# N-terminal kinase-like protein (scyl1) in Danio rerio

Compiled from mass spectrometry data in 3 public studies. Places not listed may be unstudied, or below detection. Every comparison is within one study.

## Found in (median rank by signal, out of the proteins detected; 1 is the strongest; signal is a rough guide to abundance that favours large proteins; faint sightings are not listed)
• embryo — rank 2400 of 7700 (1 study)
• atrium — rank 3500 of 5300 (1 study)
• liver — rank 3600 of 5200 (1 study)